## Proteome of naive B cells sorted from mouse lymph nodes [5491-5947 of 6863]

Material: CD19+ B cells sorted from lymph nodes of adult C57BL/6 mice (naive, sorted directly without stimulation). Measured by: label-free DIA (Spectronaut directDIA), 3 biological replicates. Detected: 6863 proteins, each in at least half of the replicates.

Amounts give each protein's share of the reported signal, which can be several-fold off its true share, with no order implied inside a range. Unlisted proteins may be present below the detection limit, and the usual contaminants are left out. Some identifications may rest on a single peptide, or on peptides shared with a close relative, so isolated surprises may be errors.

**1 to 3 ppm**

| gene | protein name |
| --- | --- |
| Aasdhppt | L-aminoadipate-semialdehyde dehydrogenase-phosphopantetheinyl transferase |
| Abcd4 | Lysosomal cobalamin transporter ABCD4 |
| Abcg3 | ATP-binding cassette sub-family G member 3 |
| Abhd13 | Protein ABHD13 |
| Acad11 | Acyl-CoA dehydrogenase family member 11 |
| Acbd5 | Acyl-CoA-binding domain-containing protein 5 |
| Acot11 | Acyl-coenzyme A thioesterase 11 |
| Acox1 | Peroxisomal acyl-coenzyme A oxidase 1 |
| Adam9 | Disintegrin and metalloproteinase domain-containing protein 9 |
| Adnp2 | Activity-dependent neuroprotector homeobox protein 2 |
| Agap3 | Arf-GAP with GTPase, ANK repeat and PH domain-containing protein 3 |
| Agfg2 | Arf-GAP domain and FG repeat-containing protein 2 |
| Agtrap | Type-1 angiotensin II receptor-associated protein |
| Akr1e2 | 1,5-anhydro-D-fructose reductase |
| Akt1s1 | Proline-rich AKT1 substrate 1 |
| Alg12 | Dol-P-Man:Man(7)GlcNAc(2)-PP-Dol alpha-1,6-mannosyltransferase |
| Alg3 | Dol-P-Man:Man(5)GlcNAc(2)-PP-Dol alpha-1,3-mannosyltransferase |
| Alkbh6 | Probable RNA/DNA demethylase ALKBH6 |
| Als2 | Alsin |
| Ammecr1 | Nuclear protein AMMECR1 |
| Ankib1 | Ankyrin repeat and IBR domain-containing protein 1 |
| Ankrd27 | Ankyrin repeat domain-containing protein 27 |
| Antxr2 | Anthrax toxin receptor 2 |
| Apoe | Apolipoprotein E |
| Arid5a | AT-rich interactive domain-containing protein 5A |
| Ark2n | Protein ARK2N |
| Arl6ip6 | ADP-ribosylation factor-like protein 6-interacting protein 6 |
| Asb3 | Ankyrin repeat and SOCS box protein 3 |
| Atf1 | Cyclic AMP-dependent transcription factor ATF-1 |
| Atf7 | Cyclic AMP-dependent transcription factor ATF-7 |
| Atg12 | Ubiquitin-like protein ATG12 |
| Atg16l2 | Protein Atg16l2 |
| Atxn1l | Ataxin-1-like |
| B3galt6 | Beta-1,3-galactosyltransferase 6 |
| B3gat3 | Galactosylgalactosylxylosylprotein 3-beta-glucuronosyltransferase 3 |
| Bahd1 | Bromo adjacent homology domain-containing 1 protein |
| Baiap2 | BAR/IMD domain-containing adapter protein 2 |
| Bcl9 | B-cell CLL/lymphoma 9 protein |
| Bcr | Breakpoint cluster region protein |
| Bet1 | BET1 homolog |
| Bet1l | BET1-like protein |
| Bin3 | Bridging integrator 3 |
| Bloc1s6 | Biogenesis of lysosome-related organelles complex 1 subunit 6 |
| Brf1 | Transcription factor IIIB 90 kDa subunit |
| Brpf3 | Bromodomain and PHD finger-containing protein 3 |
| Bst2 | Bone marrow stromal antigen 2 |
| C2cd3 | C2 domain-containing protein 3 |
| Calhm6 | Calcium homeostasis modulator protein 6 |
| Camsap1 | Calmodulin-regulated spectrin-associated protein 1 |
| Ccdc167 | Coiled-coil domain-containing protein 167 |
| Ccdc59 | Thyroid transcription factor 1-associated protein 26 |
| Ccdc97 | Coiled-coil domain-containing protein 97 |
| Ccnc | Cyclin-C |
| Cd209b | CD209 antigen-like protein B |
| Cdc37l1 | Hsp90 co-chaperone Cdc37-like 1 |
| Cdk10 | Cyclin-dependent kinase 10 |
| Cdpf1 | Cysteine-rich DPF motif domain-containing protein 1 |
| Cep131 | Centrosomal protein of 131 kDa |
| Cep68 | Centrosomal protein of 68 kDa |
| Cep95 | Centrosomal protein of 95 kDa |
| Cep97 | Centrosomal protein of 97 kDa |
| Cerk | Ceramide kinase |
| Cers5 | Ceramide synthase 5 |
| Chchd4 | Mitochondrial intermembrane space import and assembly protein 40 |
| Chchd6 | MICOS complex subunit Mic25 |
| Chek2 | Serine/threonine-protein kinase Chk2 |
| Churc1 | Protein Churchill |
| Ciita | MHC class II transactivator |
| Cir1 | Corepressor interacting with RBPJ 1 |
| Clk2 | Dual specificity protein kinase CLK2 |
| Cmc1 | COX assembly mitochondrial protein homolog |
| Cmc2 | COX assembly mitochondrial protein 2 homolog |
| Cmip | C-Maf-inducing protein |
| Cnnm3 | Metal transporter CNNM3 |
| Cnot4 | CCR4-NOT transcription complex subunit 4 |
| Cnst | Consortin |
| Coa3 | Cytochrome c oxidase assembly factor 3 homolog, mitochondrial |
| Col18a1 | Collagen alpha-1(XVIII) chain |
| Col3a1 | Collagen alpha-1(III) chain |
| Col6a1 | Collagen alpha-1(VI) chain |
| Col6a3 | Type VI collagen alpha 3 subunit |
| Commd6 | COMM domain-containing protein 6 |
| Cox16 | Cytochrome c oxidase assembly protein COX16 homolog, mitochondrial |
| Cox6a1 | Cytochrome c oxidase subunit 6A1, mitochondrial |
| Cox7b | Cytochrome c oxidase subunit 7B, mitochondrial |
| Cradd | Death domain-containing protein CRADD |
| Crcp | DNA-directed RNA polymerase III subunit RPC9 |
| Csnk1g3 | Casein kinase I isoform gamma-3 |
| Ctdnep1 | CTD nuclear envelope phosphatase 1 |
| Ctnna1 | Catenin alpha-1 |
| Cyb5d2 | Neuferricin |
| D17h6s53e | Uncharacterized protein C6orf47 homolog |
| D3Ertd751e | UPF0462 protein C4orf33 homolog |
| Dcun1d2 | DCN1-like protein 2 |
| Ddi1 | Protein DDI1 homolog 1 |
| Ddx28 | Probable ATP-dependent RNA helicase DDX28 |
| Degs1 | Sphingolipid delta(4)-desaturase DES1 |
| Dennd1a | DENN domain-containing protein 1A |
| Dgat1 | Diacylglycerol O-acyltransferase 1 |
| Dgke | Diacylglycerol kinase epsilon |
| Dmac2 | Distal membrane-arm assembly complex protein 2 |
| Dnajb2 | DnaJ homolog subfamily B member 2 |
| Dnajb5 | DnaJ homolog subfamily B member 5 |
| Dnajc21 | DnaJ homolog subfamily C member 21 |
| Dnajc24 | DnaJ homolog subfamily C member 24 |
| Dop1a | Protein DOP1A |
| Dph6 | Diphthine--ammonia ligase |
| Drosha | Ribonuclease 3 |
| Dtx2 | Probable E3 ubiquitin-protein ligase DTX2 |
| Ebag9 | Receptor-binding cancer antigen expressed on SiSo cells |
| Edem3 | ER degradation-enhancing alpha-mannosidase-like protein 3 |
| Eeig1 | Early estrogen-induced gene 1 protein |
| Egr3 | Early growth response protein 3 |
| Eif2ak3 | Eukaryotic translation initiation factor 2-alpha kinase 3 |
| Eif4e3 | Eukaryotic translation initiation factor 4E type 3 |
| Elf4 | ETS-related transcription factor Elf-4 |
| Elp5 | Elongator complex protein 5 |
| Emc6 | ER membrane protein complex subunit 6 |
| Eno3 | Beta-enolase |
| Epm2aip1 | EPM2A-interacting protein 1 |
| Erc1 | ELKS/Rab6-interacting/CAST family member 1 |
| Etv6 | Transcription factor ETV6 |
| Fam177a1 | Protein FAM177A1 |
| Fam210a | Protein FAM210A |
| Fam53c | Protein FAM53C |
| Fam76a | Protein FAM76A |
| Fanci | Fanconi anemia group I protein homolog |
| Fastkd5 | FAST kinase domain-containing protein 5, mitochondrial |
| Fbxl15 | F-box/LRR-repeat protein 15 |
| Fbxl18 | E9F-box and leucine-rich repeat protein 18 |
| Fbxo46 | F-box only protein 46 |
| Fcho2 | F-BAR domain only protein 2 |
| Fcrl5 | Fc receptor-like protein 5 |
| Fdx2 | Ferredoxin-2, mitochondrial |
| Fgg | Fibrinogen gamma chain |
| Focad | Focadhesin |
| Foxj2 | Forkhead box protein J2 |
| Foxo3 | Forkhead box protein O3 |
| Foxp4 | Forkhead box protein P4 |
| Ftsj1 | tRNA (cytidine(32)/guanosine(34)-2'-O)-methyltransferase |
| Fundc1 | FUN14 domain-containing protein 1 |
| Fxyd5 | FXYD domain-containing ion transport regulator 5 |
| Galnt12 | Polypeptide N-acetylgalactosaminyltransferase 12 |
| Gde1 | Glycerophosphodiester phosphodiesterase 1 |
| Ggact | Gamma-glutamylaminecyclotransferase |
| Gimap3 | GTPase IMAP family member 3 |
| Gla | Alpha-galactosidase A |
| Gnaq | Guanine nucleotide-binding protein G(q) subunit alpha |
| Gpam | Glycerol-3-phosphate acyltransferase 1, mitochondrial |
| Gpbp1 | Vasculin |
| Gpr89 | Golgi pH regulator |
| Gramd2b | GRAM domain-containing protein 2B |
| Gtpbp8 | GTP-binding protein 8 |
| Gxylt1 | Glucoside xylosyltransferase 1 |
| H2-Q10 | H-2 class I histocompatibility antigen, Q10 alpha chain |
| H2bc18 | Histone H2B type 2-B |
| H2bc21 | Histone H2B type 2-E |
| Hacl1 | 2-hydroxyacyl-CoA lyase 1 |
| Haus8 | HAUS augmin-like complex subunit 8 |
| Hax1 | HCLS1-associated protein X-1 |
| Helz | Probable helicase with zinc finger domain |
| Herc2 | E3 ubiquitin-protein ligase HERC2 |
| Herpud1 | Homocysteine-responsive endoplasmic reticulum-resident ubiquitin-like domain member 1 protein |
| Hic2 | Hypermethylated in cancer 2 protein |
| Higd1a | HIG1 domain family member 1A, mitochondrial |
| Hivep2 | Transcription factor HIVEP2 |
| Hmgn3 | High mobility group nucleosome-binding domain-containing protein 3 |
| Hpca | Neuron-specific calcium-binding protein hippocalcin |
| Hspa13 | Heat shock 70 kDa protein 13 |
| Icoslg | ICOS ligand |
| Ighmbp2 | DNA-binding protein SMUBP-2 |
| Il1rap | Interleukin-1 receptor accessory protein |
| Ilrun | Protein ILRUN |
| Iqcb1 | IQ calmodulin-binding motif-containing protein 1 |
| Iqgap2 | Ras GTPase-activating-like protein IQGAP2 |
| Irak1 | Interleukin-1 receptor-associated kinase 1 |
| Itgb1bp1 | Integrin beta-1-binding protein 1 |
| Itm2b | Integral membrane protein 2B |
| Itprid2 | Protein ITPRID2 |
| Jtb | Protein JTB |
| Kctd16 | BTB/POZ domain-containing protein KCTD16 |
| Kdm4b | Lysine-specific demethylase 4B |
| Kif1b | Kinesin-like protein KIF1B |
| Kif1c | Kinesin-like protein KIF1C |
| Klf16 | Krueppel-like factor 16 |
| Klhl36 | Kelch-like protein 36 |
| Klhl6 | Kelch-like protein 6 |
| Kmt2c | Histone-lysine N-methyltransferase 2C |
| Knop1 | Lysine-rich nucleolar protein 1 |
| Kptn | KICSTOR complex protein kaptin |
| Lat2 | Linker for activation of T-cells family member 2 |
| Ldb1 | LIM domain-binding protein 1 |
| Leng9 | Leukocyte receptor cluster member 9 |
| Lgals3bp | Galectin-3-binding protein |
| Lin37 | Protein lin-37 homolog |
| Lipt2 | Octanoyl-[acyl-carrier-protein]:protein N-octanoyltransferase LIPT2, mitochondrial |
| Lmo2 | Rhombotin-2 |
| Lrif1 | Ligand-dependent nuclear receptor-interacting factor 1 |
| Lsm11 | U7 snRNA-associated Sm-like protein LSm11 |
| Luzp1 | Leucine zipper protein 1 |
| Lxn | Latexin |
| Macroh2a2 | Core histone macro-H2A.2 |
| Maf1 | Repressor of RNA polymerase III transcription MAF1 homolog |
| Man1a2 | Mannosyl-oligosaccharide 1,2-alpha-mannosidase IB |
| Manba | Beta-mannosidase |
| Map3k8 | Mitogen-activated protein kinase kinase kinase 8 |
| Map4k5 | Mitogen-activated protein kinase kinase kinase kinase 5 |
| Mapk8 | Mitogen-activated protein kinase 8 |
| Marf1 | Meiosis regulator and mRNA stability factor 1 |
| Mbp | Myelin basic protein |
| Mcee | Methylmalonyl-CoA epimerase, mitochondrial |
| Meak7 | MTOR-associated protein MEAK7 |
| Mef2a | Myocyte-specific enhancer factor 2A |
| Mettl18 | Histidine protein methyltransferase 1 homolog |
| Mettl2 | tRNA N(3)-cytidine methyltransferase METTL2 |
| Mettl23 | Histone-arginine methyltransferase METTL23 |
| Mfsd1 | Lysosomal dipeptide transporter MFSD1 |
| Mgst1 | Microsomal glutathione S-transferase 1 |
| Mindy1 | Ubiquitin carboxyl-terminal hydrolase MINDY-1 |
| Mmgt1 | ER membrane protein complex subunit 5 |
| Mnt | Max-binding protein MNT |
| Mon1a | Vacuolar fusion protein MON1 homolog A |
| Mplkip | M-phase-specific PLK1-interacting protein |
| Mpnd | MPN domain-containing protein |
| Mpv17 | Mitochondrial inner membrane protein Mpv17 |
| Mrpl48 | Large ribosomal subunit protein mL48 |
| Mrpl51 | Large ribosomal subunit protein mL51 |
| Mrps12 | Small ribosomal subunit protein uS12m |
| Mrps18c | Small ribosomal subunit protein bS18m |
| Mrps24 | Small ribosomal subunit protein uS3m |
| Mrps33 | Small ribosomal subunit protein mS33 |
| Msl3 | MSL complex subunit 3 |
| Mtatp8 | ATP synthase F(0) complex subunit 8 |
| Mtg1 | Mitochondrial ribosome-associated GTPase 1 |
| Mthfsd | Methenyltetrahydrofolate synthase domain-containing protein |
| Mtrf1l | Peptide chain release factor 1-like, mitochondrial |
| Mvk | Mevalonate kinase |
| Myl3 | Myosin light chain 3 |
| N4bp1 | NEDD4-binding protein 1 |
| Ncoa7 | Nuclear receptor coactivator 7 |
| Nde1 | Nuclear distribution protein nudE homolog 1 |
| Necap1 | Adaptin ear-binding coat-associated protein 1 |
| Nek1 | Serine/threonine-protein kinase Nek1 |
| Nemp2 | Nuclear envelope integral membrane protein 2 |
| Nfxl1 | E9Q8Nuclear transcription factor, X-box binding-like 1 |
| Nlrx1 | NLR family member X1 |
| Nmnat3 | Nicotinamide/nicotinic acid mononucleotide adenylyltransferase 3 |
| Noa1 | Nitric oxide-associated protein 1 |
| Nox1 | NADPH oxidase 1 |
| Nprl3 | GATOR1 complex protein NPRL3 |
| Nr1h2 | Oxysterols receptor LXR-beta |
| Nrbf2 | Nuclear receptor-binding factor 2 |
| Nsun4 | 5-cytosine rRNA methyltransferase NSUN4 |
| Nt5dc3 | 5'-nucleotidase domain-containing protein 3 |
| Ntaq1 | Protein N-terminal glutamine amidohydrolase |
| Nup42 | Nucleoporin NUP42 |
| Optn | Optineurin |
| Ormdl2 | ORM1-like protein 2 |
| Oxnad1 | Oxidoreductase NAD-binding domain-containing protein 1 |
| P01660 | Ig kappa chain V-III region PC 3741/TEPC 111 |
| P01662 | Ig kappa chain V-III region ABPC 22/PC 9245 |
| P01680 | Ig kappa chain V-IV region S107B |
| P01746 | Ig heavy chain V region 93G7 |
| P01753 | Ig heavy chain V region 186-1 |
| P04940 | Ig kappa chain V-VI region NQ2-17.4.1 |
| P2ry10 | Putative P2Y purinoceptor 10 |
| Paat | ATPase PAAT |
| Pagr1a | PAXIP1-associated glutamate-rich protein 1A |
| Patz1 | POZ (BTB) and AT hook-containing zinc finger 1 |
| Pcbp3 | Poly(rC)-binding protein 3 |
| Pcgf6 | Polycomb group RING finger protein 6 |
| Pcmtd2 | Protein-L-isoaspartate O-methyltransferase domain-containing protein 2 |
| Pdcd7 | Programmed cell death protein 7 |
| Pdf | Peptide deformylase, mitochondrial |
| Pdrg1 | p53 and DNA damage-regulated protein 1 |
| Pea15 | Astrocytic phosphoprotein PEA-15 |
| Peli1 | E3 ubiquitin-protein ligase pellino homolog 1 |
| Pex1 | Peroxisomal ATPase PEX1 |
| Pex6 | Peroxisomal ATPase PEX6 |
| Pfkfb2 | 6-phosphofructo-2-kinase/fructose-2,6-bisphosphatase 2 |
| Pgap3 | GPI-specific phospholipase A2-like PGAP3 |
| Phf12 | PHD finger protein 12 |
| Phf20 | PHD finger protein 20 |
| Phkb | Phosphorylase b kinase regulatory subunit beta |
| Phyh | Phytanoyl-CoA dioxygenase, peroxisomal |
| Pigx | GPI alpha-1,4-mannosyltransferase I, stabilizing subunit |
| Pinx1 | PIN2/TERF1-interacting telomerase inhibitor 1 |
| Pitpnc1 | Cytoplasmic phosphatidylinositol transfer protein 1 |
| Pla2g15 | Lysosomal phospholipase A and acyltransferase |
| Plaur | Urokinase plasminogen activator surface receptor |
| Plcb3 | 1-phosphatidylinositol 4,5-bisphosphate phosphodiesterase beta-3 |
| Plekha1 | Pleckstrin homology domain-containing family A member 1 |
| Pmvk | Phosphomevalonate kinase |
| Pnpla2 | Patatin-like phospholipase domain-containing protein 2 |
| Pnpla8 | Calcium-independent phospholipase A2-gamma |
| Pofut2 | GDP-fucose protein O-fucosyltransferase 2 |
| Polg2 | DNA polymerase subunit gamma-2 |
| Polr3d | DNA-directed RNA polymerase III subunit RPC4 |
| Polrmt | DNA-directed RNA polymerase, mitochondrial |
| Pop7 | Ribonuclease P protein subunit p20 |
| Ppfibp2 | Liprin-beta-2 |
| Ppp1r16b | Protein phosphatase 1 regulatory inhibitor subunit 16B |
| Prag1 | Inactive tyrosine-protein kinase PRAG1 |
| Prkd1 | Serine/threonine-protein kinase D1 |
| Prmt7 | Protein arginine N-methyltransferase 7 |
| Prorp | Mitochondrial ribonuclease P catalytic subunit |
| Prrc2b | Protein PRRC2B |
| Prxl2b | Prostamide/prostaglandin F synthase |
| Psen1 | Presenilin-1 |
| Psen2 | Presenilin-2 |
| Ptdss2 | Phosphatidylserine synthase 2 |
| Pusl1 | tRNA pseudouridine synthase-like 1 |
| Q5EBG8 | Uncharacterized protein C1orf50 homolog |
| Q8BGC1 | UPF0489 protein C5orf22 homolog |
| Q91WE4 | UPF0729 protein C18orf32 homolog |
| Rab39a | Ras-related protein Rab-39A |
| Rabac1 | Prenylated Rab acceptor protein 1 |
| Rabggtb | Geranylgeranyl transferase type-2 subunit beta |
| Rbis | Ribosomal biogenesis factor |
| Rbm43 | RNA-binding protein 43 |
| Rbm48 | RNA-binding protein 48 |
| Rcbtb1 | RCC1 and BTB domain-containing protein 1 |
| Reep4 | Receptor expression-enhancing protein 4 |
| Rhbdd1 | Rhomboid-related protein 4 |
| Rlim | E3 ubiquitin-protein ligase RLIM |
| Rnf115 | E3 ubiquitin-protein ligase RNF115 |
| Rnf121 | E3 ubiquitin ligase Rnf121 |
| Rnf170 | E3 ubiquitin-protein ligase RNF170 |
| Rnf181 | E3 ubiquitin-protein ligase RNF181 |
| Rnf220 | E3 ubiquitin-protein ligase Rnf220 |
| Rrad | GTP-binding protein RAD |
| Rtp4 | Receptor-transporting protein 4 |
| Rusf1 | RUS family member 1 |
| Sacs | Sacsin |
| Samd1 | Sterile alpha motif domain-containing protein 1 |
| Scaper | B2S phase cyclin A-associated protein in the ER |
| Scml4 | Sex comb on midleg-like protein 4 |
| Sdf4 | 45 kDa calcium-binding protein |
| Sdhaf1 | Succinate dehydrogenase assembly factor 1, mitochondrial |
| Selenoi | Ethanolaminephosphotransferase 1 |
| Septin4 | Septin-4 |
| Serping1 | Plasma protease C1 inhibitor |
| Sh2b1 | SH2B adapter protein 1 |
| Shkbp1 | SH3KBP1-binding protein 1 |
| Shpk | Sedoheptulokinase |
| Sipa1l1 | Signal-induced proliferation-associated 1-like protein 1 |
| Slc25a25 | Mitochondrial adenyl nucleotide antiporter SLC25A25 |
| Slc25a35 | Solute carrier family 25 member 35 |
| Slc27a1 | Long-chain fatty acid transport protein 1 |
| Slc29a3 | Equilibrative nucleoside transporter 3 |
| Slc30a5 | Proton-coupled zinc antiporter SLC30A5 |
| Slc30a6 | Zinc transporter 6 |
| Slc38a7 | Sodium-coupled neutral amino acid transporter 7 |
| Slc7a1 | High affinity cationic amino acid transporter 1 |
| Slc7a5 | Large neutral amino acids transporter small subunit 1 |
| Smr3a | Submaxillary gland androgen-regulated protein 3A |
| Snap47 | Synaptosomal-associated protein 47 |
| Snn | Stannin |
| Snx18 | Sorting nexin-18 |
| Snx19 | Sorting nexin-19 |
| Spp2 | Secreted phosphoprotein 24 |
| Spryd3 | E9Q9SPRY domain containing 3 |
| Spryd7 | SPRY domain-containing protein 7 |
| Srfbp1 | Serum response factor-binding protein 1 |
| Srr | Serine racemase |
| Ssh3 | Protein phosphatase Slingshot homolog 3 |
| St3gal1 | CMP-N-acetylneuraminate-beta-galactosamide-alpha-2,3-sialyltransferase 1 |
| Stard4 | StAR-related lipid transfer protein 4 |
| Stard7 | StAR-related lipid transfer protein 7, mitochondrial |
| Stk25 | Serine/threonine-protein kinase 25 |
| Strada | STE20-related kinase adapter protein alpha |
| Sugp2 | SURP and G-patch domain-containing protein 2 |
| Svbp | Small vasohibin-binding protein |
| Taf1b | TATA box-binding protein-associated factor RNA polymerase I subunit B |
| Taf1c | TATA box-binding protein-associated factor RNA polymerase I subunit C |
| Tango2 | Transport and Golgi organization 2 homolog |
| Tarbp1 | tRNA (guanosine(18)-2'-O)-methyltransferase TARBP1 |
| Tarbp2 | RISC-loading complex subunit TARBP2 |
| Tasor2 | Protein TASOR 2 |
| Tbc1d14 | TBC1 domain family member 14 |
| Tbc1d20 | TBC1 domain family member 20 |
| Tbc1d22b | Q80TBC1 domain family, member 22B |
| Tbc1d31 | TBC1 domain family member 31 |
| Tbrg1 | Transforming growth factor beta regulator 1 |
| Tefm | Transcription elongation factor, mitochondrial |
| Tfcp2 | Alpha-globin transcription factor CP2 |
| Them4 | Acyl-coenzyme A thioesterase THEM4 |
| Thtpa | Thiamine-triphosphatase |
| Thy1 | Thy-1 membrane glycoprotein |
| Tmc8 | Transmembrane channel-like protein 8 |
| Tmco6 | Transmembrane and coiled-coil domain-containing protein 6 |
| Tmem134 | Transmembrane protein 134 |
| Tmem143 | Transmembrane protein 143 |
| Tmem167a | Protein kish-A |
| Tmem175 | Endosomal/lysosomal proton channel TMEM175 |
| Tmem179b | Transmembrane protein 179B |
| Tmem222 | Transmembrane protein 222 |
| Tmem230 | Transmembrane protein 230 |
| Tmem256 | Transmembrane protein 256 |
| Tmem259 | Membralin |
| Tmem41b | Transmembrane protein 41B |
| Tmem71 | Transmembrane protein 71 |
| Tmem9b | Transmembrane protein 9B |
| Tmprss13 | Transmembrane protease serine 13 |
| Tmub1 | Transmembrane and ubiquitin-like domain-containing protein 1 |
| Tnfrsf13b | Tumor necrosis factor receptor superfamily member 13B |
| Tns3 | Tensin-3 |
| Tom1l2 | TOM1-like protein 2 |
| Top3a | DNA topoisomerase 3-alpha |
| Tprn | Taperin |
| Tpst1 | Protein-tyrosine sulfotransferase 1 |
| Trim27 | Zinc finger protein RFP |
| Trip10 | Cdc42-interacting protein 4 |
| Trpc4ap | Short transient receptor potential channel 4-associated protein |
| Tsc22d2 | TSC22 domain family protein 2 |
| Tspo | Translocator protein |
| Tspyl1 | Testis-specific Y-encoded-like protein 1 |
| Tstd3 | Thiosulfate sulfurtransferase/rhodanese-like domain-containing protein 3 |
| Ttf2 | Transcription termination factor 2 |
| Tubal3 | Tubulin alpha chain-like 3 |
| Tusc3 | Dolichyl-diphosphooligosaccharide--protein glycosyltransferase subunit TUSC3 |
| Ubac1 | Ubiquitin-associated domain-containing protein 1 |
| Ube2l6 | Ubiquitin/ISG15-conjugating enzyme E2 L6 |
| Ucp1 | Mitochondrial brown fat uncoupling protein 1 |
| Upf3a | Q3UPF3 regulator of nonsense transcripts homolog A (Yeast) |
| Uqcc1 | Ubiquinol-cytochrome c reductase complex assembly factor 1 |
| Usp30 | Ubiquitin carboxyl-terminal hydrolase 30 |
| Utrn | E9Q6Utrophin |
| Wdr53 | WD repeat-containing protein 53 |
| Wrap73 | WD repeat-containing protein WRAP73 |
| Wrn | Bifunctional 3'-5' exonuclease/ATP-dependent helicase WRN |
| Xrcc4 | DNA repair protein XRCC4 |
| Yeats2 | YEATS domain-containing protein 2 |
| Yif1a | Protein YIF1A |
| Zbtb21 | E9Q3Zinc finger and BTB domain containing 21 |
| Zc3h10 | Zinc finger CCCH domain-containing protein 10 |
| Zc3h12c | Probable ribonuclease ZC3H12C |
| Zc3h7a | E9Zinc finger CCCH type containing 7 A |
| Zcchc10 | Zinc finger CCHC domain-containing protein 10 |
| Zcchc2 | Zinc finger CCHC domain-containing protein 2 |
| Zcchc7 | Zinc finger CCHC domain-containing protein 7 |
| Zcchc9 | Zinc finger CCHC domain-containing protein 9 |
| Zcrb1 | Zinc finger CCHC-type and RNA-binding motif-containing protein 1 |
| Zfyve27 | Protrudin |
| Znf131 | Zinc finger protein 131 |
| Znf146 | Zinc finger protein OZF |
| Znf296 | Zinc finger protein 296 |
| Znf319 | Zinc finger protein 319 |
| Znf330 | Zinc finger protein 330 |
| Znf48 | Zinc finger protein 48 |
| Znf518a | Zinc finger protein 518A |
| Znf524 | Zinc finger protein 524 |
| Znf574 | Zinc finger protein 574 |
| Znf654 | Zinc finger protein 654 |
| Znf687 | Zinc finger protein 687 |
| Znf746 | Zinc finger protein 746 |
| Zwint | Outer kinetochore KNL1 complex subunit ZWINT |